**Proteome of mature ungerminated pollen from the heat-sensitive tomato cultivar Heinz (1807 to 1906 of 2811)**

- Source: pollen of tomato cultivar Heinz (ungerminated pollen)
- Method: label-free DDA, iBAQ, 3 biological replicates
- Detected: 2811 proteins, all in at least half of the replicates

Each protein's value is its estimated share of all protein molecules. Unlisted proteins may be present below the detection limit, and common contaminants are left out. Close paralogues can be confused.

| Rank | Gene or accession | Protein name | Matched species | Amount (ppm) |
| --- | --- | --- | --- | --- |
| 1807 | LOC108987411 | Solyc05g006950.4.1 conserved oligomeric Golgi complex subunit 7 (AHRD V3.3 *** A0A2I4E905_9ROSI) | Juglans regia | 16 |
| 1808 | CQW23_29966 | Solyc04g078970.4.1 Protein WEAK CHLOROPLAST MOVEMENT UNDER BLUE LIGHT 1 (AHRD V3.11 *** tr | Capsicum baccatum | 16 |
| 1809 | L195_g000743 | Solyc08g063050.3.1 ATP-dependent zinc metalloprotease ftsh mitochondrial-like (AHRD V3.3 *** A0A2K3NMR1_TRIPR) | Trifolium pratense | 16 |
| 1810 | A0A1J3HP52 | Solyc07g044810.3.1 Endoplasmic reticulum-Golgi intermediate compartment protein 3 (AHRD V3.3 *** A0A1J3HP52_NOCCA) | Noccaea caerulescens | 16 |
| 1811 | Solyc01g006350.4.1Callosesynthase.1 | Solyc01g006350.4.1 Callose synthase.1 |  | 16 |
| 1812 | Solyc12g099070.1.1Inositoltransporter3 | Solyc12g099070.1.1 Inositol transporter 3 |  | 16 |
| 1813 | A0A2G2ZU51 | Solyc09g090750.3.1 Haloacid dehalogenase-like hydrolase domain-containing protein (AHRD V3.3 *** A0A2G2ZU51_CAPAN),Pfam:PF13419 | Capsicum annuum | 16 |
| 1814 | Solyc01g108890.3.1BAT2domainprotein(AHRD | Solyc01g108890.3.1 BAT2 domain protein (AHRD V3.3 *** AT2G15860.1) |  | 16 |
| 1815 | T459_18088 | Solyc06g074650.3.1 AP-2 complex subunit alpha (AHRD V3.3 *** A0A1U8H352_CAPAN) | Capsicum annuum | 16 |
| 1816 | T459_22577 | Solyc09g008190.3.1 Acylphosphatase (AHRD V3.3 *** A0A2G2YPW3_CAPAN) | Capsicum annuum | 16 |
| 1817 | T459_10537 | Solyc03g116810.4.1 Signal recognition particle 54 kDa protein (AHRD V3.3 *** A0A2G3A2L7_CAPAN) | Capsicum annuum | 16 |
| 1818 | A0A2G3B9Y7 | Solyc11g072950.3.1 E3 UFM1-protein ligase 1-like protein (AHRD V3.3 *** A0A2G3B9Y7_CAPCH) |  | 16 |
| 1819 | T459_15772 | Solyc06g008650.5.1 Major pollen allergen Ole e 6 (AHRD V3.11 *** tr | Capsicum annuum | 16 |
| 1820 | CQW23_17877 | Solyc07g062540.3.1 Mannosyltransferase (AHRD V3.3 *** A0A2G2WF38_CAPBA) | Capsicum baccatum | 16 |
| 1821 | CQW23_16097 | Solyc06g082740.3.1 Reticulon-like protein (AHRD V3.3 *** A0A2G2WP42_CAPBA) | Capsicum baccatum | 16 |
| 1822 | DARMORV10_A01P04110.1 | Solyc04g079280.4.1 Alpha/beta-hydrolases superfamily protein (AHRD V3.3 *** A0A068F542_BRANA) | Brassica napus | 16 |
| 1823 | CTI12_AA328620 | Solyc02g079130.3.1 SEC-C motif containing protein (AHRD V3.3 *** A0A2U1MX42_ARTAN) | Artemisia annua | 16 |
| 1824 | CQW23_26001 | Solyc05g005720.4.1 Potassium transporter (AHRD V3.3 *** A0A2G2VMI2_CAPBA) | Capsicum baccatum | 16 |
| 1825 | Solyc11g070110.3.1ClathrininteractorEPSI | Solyc11g070110.3.1 Clathrin interactor EPSIN.1 |  | 16 |
| 1826 | Solyc07g008780.3.1transmembraneprotein(A | Solyc07g008780.3.1 transmembrane protein (AHRD V3.3 *** AT4G29960.1) |  | 16 |
| 1827 | BVC80_8425g3 | Solyc08g005070.4.1 Arf GTPase activating protein (AHRD V3.3 *** A0A200QXI9_9MAGN) | Macleaya cordata | 16 |
| 1828 | catch B | Solyc02g069090.4.1 Cathepsin B-like cysteine proteinase (AHRD V3.11 *** tr | Nicotiana rustica | 16 |
| 1829 | A0A2G3BEC1 | Solyc10g055470.2.1 Beta-galactosidase (AHRD V3.3 *** A0A2G3BEC1_CAPCH) |  | 16 |
| 1830 | Solyc01g091190.3.15-enolpyruvylshikimate | Solyc01g091190.3.1 5-enolpyruvylshikimate-3-phosphate synthase |  | 16 |
| 1831 | A0A2G3A413 | Solyc03g121100.4.1 acid phosphatase 1-like (AHRD V3.3 *** A0A2G3A413_CAPAN) |  | 16 |
| 1832 | At1g59710 | Solyc02g067490.3.1 Actin cross-linking protein (DUF569) (AHRD V3.3 *** Q9XIF7_ARATH) | Arabidopsis thaliana | 15 |
| 1833 | T459_25615 | Solyc10g076580.1.1 Phosphoinositide phosphatase SAC8 (AHRD V3.3 *** A0A2G2YLP1_CAPAN) | Capsicum annuum | 15 |
| 1834 | BVC80_883g8 | Solyc08g082990.3.1 Oligopeptide transporter (AHRD V3.3 *** A0A200RD47_9MAGN) | Macleaya cordata | 15 |
| 1835 | CTI12_AA258240 | Solyc08g066970.2.1 Nucleotide/sugar transporter family protein (AHRD V3.3 *-* A0A2U1NJJ9_ARTAN) | Artemisia annua | 15 |
| 1836 | A0A2G3BNM5 | Solyc12g007310.3.1 Lactoylglutathione lyase (AHRD V3.3 *** A0A2G3BNM5_CAPCH) |  | 15 |
| 1837 | T459_06617 | Solyc02g092300.1.1 50S ribosomal protein L7/L12 (AHRD V3.3 *** A0A1U8FNY5_CAPAN) | Capsicum annuum | 15 |
| 1838 | A0A2G3CHR0 | Solyc05g052920.5.1 Folylpolyglutamate synthase (AHRD V3.11 *** tr |  | 15 |
| 1839 | A0A2G3CZQ8 | Solyc03g117780.3.1 Ubiquitin receptor RAD23c (AHRD V3.11 *-* tr |  | 15 |
| 1840 | LOC108992581 | Solyc12g098740.2.1 clathrin interactor EPSIN 2-like (AHRD V3.3 *** A0A2I4ETK3_9ROSI) | Juglans regia | 15 |
| 1841 | CTI12_AA304330 | Solyc09g061310.3.1 PPPDE putative thiol peptidase family protein (AHRD V3.3 *** A0A2U1N5E2_ARTAN) | Artemisia annua | 15 |
| 1842 | Solyc01g108230.3.1LA.1 | Solyc01g108230.3.1 LA.1 |  | 15 |
| 1843 | Solyc05g005780.3.1AP.1 | Solyc05g005780.3.1 AP.1 |  | 15 |
| 1844 | BVC80_8481g3 | Solyc10g007720.4.1 Conserved oligomeric Golgi complex subunit 5 (AHRD V3.3 *** A0A200R154_9MAGN) | Macleaya cordata | 15 |
| 1845 | C3TRS0 | Solyc12g015870.2.1 Calcineurin B-like protein (AHRD V3.3 *** C3TRS0_MAIZE) | Zea mays | 15 |
| 1846 | LOC101246219 | Solyc12g019880.1.1 Phosphatidylinositol 4-phosphate 5-kinase (AHRD V3.3 *** K4DDL1_SOLLC) | Solanum lycopersicum | 15 |
| 1847 | LOC108993581 | Solyc06g031680.3.1 hepatocyte growth factor-regulated tyrosine kinase substrate isoform X4 (AHRD V3.11 *-* tr | Juglans regia | 15 |
| 1848 | CTI12_AA044700 | Solyc12g056780.2.1 HSP20-like chaperone (AHRD V3.3 *** A0A2U1QD54_ARTAN) | Artemisia annua | 15 |
| 1849 | A0A2G2V4I7 | Solyc04g008520.3.1 Outer envelope pore protein 37, chloroplastic (AHRD V3.3 *** A0A2G2V4I7_CAPBA) | Capsicum baccatum | 15 |
| 1850 | LOC109001299 | Solyc01g005240.4.1 Aspartokinase (AHRD V3.3 *** A0A2I4FQZ8_9ROSI) | Juglans regia | 15 |
| 1851 | Solyc10g079470.3.1gldhL-galactono-1 | Solyc10g079470.3.1 gldhL-galactono-1,4-lactone dehydrogenase |  | 15 |
| 1852 | CQW23_01526 | Solyc01g091460.3.1 Brefeldin A-inhibited guanine nucleotide-exchange protein 2 (AHRD V3.3 *** A0A2G2XNT6_CAPBA) | Capsicum baccatum | 15 |
| 1853 | Q9XH13 | Solyc12g096590.3.1 6,7-dimethyl-8-ribityllumazine synthase (AHRD V3.3 *** Q9XH13_TOBAC) | Nicotiana tabacum | 15 |
| 1854 | BVC80_261g19 | Solyc09g092430.3.1 Selenium-binding protein (AHRD V3.3 *** A0A200Q5C9_9MAGN) | Macleaya cordata | 15 |
| 1855 | MP_TR7333_c0_g1_i1_g.21164 | Solyc08g077700.3.1 Eukaryotic translation initiation factor 4G (AHRD V3.3 *** A0A1J3IRB2_NOCCA) | Noccaea caerulescens | 15 |
| 1856 | Solyc04g055120.3.1ABCtransporterDfamilym | Solyc04g055120.3.1 ABC transporter D family member.1 |  | 15 |
| 1857 | Solyc06g083630.4.1IntegralmembraneHR.1 | Solyc06g083630.4.1 Integral membrane HR.1 |  | 15 |
| 1858 | CTI12_AA133050 | Solyc02g064700.3.1 Protein kinase superfamily protein (AHRD V3.3 *** A0A2U1NAV0_ARTAN) | Artemisia annua | 15 |
| 1859 | A0A2G2ZIS6 | Solyc05g050680.4.1 Casein kinase II subunit beta (AHRD V3.3 *** A0A2G2ZIS6_CAPAN) | Capsicum annuum | 15 |
| 1860 | LOC109006642 | Solyc08g082340.3.1 glycerol-3-phosphate acyltransferase 3-like (AHRD V3.3 *** A0A2I4GCC2_9ROSI) | Juglans regia | 15 |
| 1861 | A0A2I4ELL8 | Solyc09g011340.3.1 protein RETICULATA, chloroplastic-like (AHRD V3.3 *** A0A2I4ELL8_9ROSI) | Juglans regia | 15 |
| 1862 | Solyc01g091020.3.1GolgiSNAPreceptorcompl | Solyc01g091020.3.1 Golgi SNAP receptor complex member.1 |  | 15 |
| 1863 | Solyc10g007390.3.1Proteintransportprotei | Solyc10g007390.3.1 Protein transport protein Sec.1 |  | 15 |
| 1864 | LOC109007059 | Solyc01g104600.4.1 COP9 signalosome complex subunit 8 (AHRD V3.3 *** A0A2I4GE15_9ROSI) | Juglans regia | 15 |
| 1865 | T459_10910 | Solyc12g044290.2.1 Malonate--CoA ligase (AHRD V3.3 *-* A0A2G3A3J5_CAPAN) | Capsicum annuum | 15 |
| 1866 | T459_16228 | Solyc06g005940.3.1 Protein disulfide-isomerase (AHRD V3.3 *** A0A1U8GX36_CAPAN) | Capsicum annuum | 14 |
| 1867 | CQW23_30021 | Solyc02g076720.3.1 Phosphoribosylformylglycinamidine synthase (AHRD V3.3 *** A0A2G2VBS3_CAPBA) | Capsicum baccatum | 14 |
| 1868 | Solyc09g007630.3.1P58IPK | Solyc09g007630.3.1 P58IPK |  | 14 |
| 1869 | BVC80_1495g43 | Solyc03g117080.4.1 Mitochondrial glycoprotein (AHRD V3.3 *** A0A200PPZ5_9MAGN) | Macleaya cordata | 14 |
| 1870 | Solyc03g007670.4.1defensesignaltransduct | Solyc03g007670.4.1 defense signal transduction Sgt1-2 |  | 14 |
| 1871 | T459_12323 | Solyc04g064760.3.1 Carboxypeptidase (AHRD V3.3 *** A0A1U8GE15_CAPAN) | Capsicum annuum | 14 |
| 1872 | CTI12_AA612990 | Solyc04g078890.5.1 Coenzyme Q-binding protein (AHRD V3.11 *** tr | Artemisia annua | 14 |
| 1873 | CPA | Solyc10g047630.2.1 N-carbamoylputrescine amidase (AHRD V3.3 *** A0A2I0VK42_9ASPA) | Dendrobium catenatum | 14 |
| 1874 | L195_g001832 | Solyc06g008340.5.1 Adaptin ear-binding coat-associated protein (AHRD V3.11 *** tr | Trifolium pratense | 14 |
| 1875 | Solyc11g072290.3.1Cysteineandhistidine-r | Solyc11g072290.3.1 Cysteine and histidine-rich domain-containing protein RA.1 |  | 14 |
| 1876 | PanWU01x14_358650 | Solyc05g053720.4.1 O-fucosyltransferase (AHRD V3.3 *** A0A2P5A877_PARAD) | Parasponia andersonii | 14 |
| 1877 | L195_g002048 | Solyc01g111090.3.1 Er lumen protein retaining receptor-like protein (AHRD V3.3 *** A0A2K3NRD2_TRIPR) | Trifolium pratense | 14 |
| 1878 | Solyc02g063090.3.1T-complexprotein.1 | Solyc02g063090.3.1 T-complex protein.1 |  | 14 |
| 1879 | At3g24530 | Solyc12g007100.2.1 AAA-type ATPase family protein / ankyrin repeat family protein (AHRD V3.3 *** Q9C5C7_ARATH) | Arabidopsis thaliana | 14 |
| 1880 | Solyc03g097180.3.1plasmaprotein(AHRDV3.3 | Solyc03g097180.3.1 plasma protein (AHRD V3.3 *** AT1G65020.1) |  | 14 |
| 1881 | Solyc05g008260.3.1Peptidylserinealpha-ga | Solyc05g008260.3.1 Peptidyl serine alpha-galactosyltransferase (AHRD V3.3 *** SRGT1_ARATH) |  | 14 |
| 1882 | A0A2Z5T525 | Solyc01g099240.5.1 2-hydroxy-3-oxopropionate reductase (AHRD V3.11 *** tr |  | 14 |
| 1883 | MP_TR1072_c0_g1_i1_g.2812 | Solyc06g062950.1.1 Subtilisin-like protease (AHRD V3.3 *** A0A1J3JR60_NOCCA) | Noccaea caerulescens | 14 |
| 1884 | A0A2G3B5L4 | Solyc12g099230.2.1 Pectinesterase (AHRD V3.3 *** A0A2G3B5L4_CAPCH) |  | 14 |
| 1885 | LNP22 | Solyc04g064810.5.1 Integral membrane metal-binding family protein (DUF2296) (AHRD V3.11 *** tr | Arabidopsis thaliana | 14 |
| 1886 | BVC80_717g16 | Solyc08g015630.3.1 Inositol-tetrakisphosphate 1-kinase (AHRD V3.3 *** A0A200PM73_9MAGN) | Macleaya cordata | 14 |
| 1887 | Solyc11g010630.4.1Kinase-interactingprot | Solyc11g010630.4.1 Kinase-interacting protein.1 |  | 14 |
| 1888 | At3g10200 | Solyc10g079450.2.1 S-adenosyl-L-methionine-dependent methyltransferases superfamily protein (AHRD V3.3 *** A0A1I9LQ25_ARATH) | Arabidopsis thaliana | 14 |
| 1889 | A0A2G3CQE2 | Solyc04g081300.4.1 Endoglucanase (AHRD V3.3 *** A0A2G3CQE2_CAPCH) |  | 14 |
| 1890 | A0A2I0VZH4 | Solyc12g077590.2.1 Peptidyl-tRNA hydrolase, PTH2 family (AHRD V3.3 *** A0A2I0VZH4_9ASPA) | Dendrobium catenatum | 14 |
| 1891 | LOC109009483 | Solyc12g095820.3.1 thioredoxin-related transmembrane protein 2 (AHRD V3.3 *** A0A2I4GNN1_9ROSI) | Juglans regia | 14 |
| 1892 | Q9SG99 | Solyc07g047800.3.1 NAD(P)-binding Rossmann-fold superfamily protein (AHRD V3.3 *** Q9SG99_ARATH),Pfam:PF13561 | Arabidopsis thaliana | 14 |
| 1893 | CTI12_AA520770 | Solyc01g094060.4.1 BEACH domain-containing protein (AHRD V3.3 *-* A0A2U1L7V5_ARTAN) | Artemisia annua | 14 |
| 1894 | CTI12_AA477670 | Solyc01g109350.3.1 Transducin family protein / WD-40 repeat family protein (AHRD V3.3 *** A0A2U1LM82_ARTAN) | Artemisia annua | 14 |
| 1895 | T459_06425 | Solyc02g091340.4.1 Pyridoxal kinase (AHRD V3.3 *** A0A2G3AAM2_CAPAN) | Capsicum annuum | 14 |
| 1896 | SAC9 | Solyc08g044400.3.1 SacI homology domain-containing protein / WW domain-containing protein (AHRD V3.3 *** F4J9G0_ARATH) | Arabidopsis thaliana | 14 |
| 1897 | CQW23_18151 | Solyc07g066580.3.1 Sulfurtransferase (AHRD V3.3 *** A0A2G2WFU6_CAPBA) | Capsicum baccatum | 14 |
| 1898 | CFOL_v3_10892 | Solyc05g047600.5.1 Non-specific serine/threonine protein kinase (AHRD V3.11 *** tr | Cephalotus follicularis | 14 |
| 1899 | A0A2G2YPG4 | Solyc09g010090.6.1 Beta-fructofuranosidase, insoluble isoenzyme 1 (AHRD V3.11 *** tr | Capsicum annuum | 14 |
| 1900 | MP_TR4538_c0_g1_i1_g.11969 | Solyc10g008990.5.1 Trafficking protein particle complex subunit 13 (AHRD V3.11 *** tr | Noccaea caerulescens | 14 |
| 1901 | Solyc04g072800.4.12 | Solyc04g072800.4.1 2,3-bisphosphoglycerate-dependent phosphoglycerate mutase (AHRD V3.3 *** A0A2G3CNK4_CAPCH) |  | 14 |
| 1902 | CQW23_22772 | Solyc09g091420.4.1 Inosine triphosphate pyrophosphatase (AHRD V3.3 *** A0A2G2W1Y2_CAPBA) | Capsicum baccatum | 13 |
| 1903 | BVC80_9091g120 | Solyc01g066050.3.1 Tetratricopeptide repeat-containing domain (AHRD V3.3 *** A0A200PWL4_9MAGN) | Macleaya cordata | 13 |
| 1904 | T459_07601 | Solyc09g091080.5.1 Myosin-7 (AHRD V3.11 *** tr | Capsicum annuum | 13 |
| 1905 | Solyc03g123900.3.1alpha-1 | Solyc03g123900.3.1 alpha-1,2-Mannosidase (AHRD V3.3 *** A0A2G3D1E2_CAPCH) |  | 13 |
| 1906 | A0A2G3CZS7 | Solyc03g118610.4.1 SURF1-like protein (AHRD V3.3 *** A0A2G3CZS7_CAPCH) |  | 13 |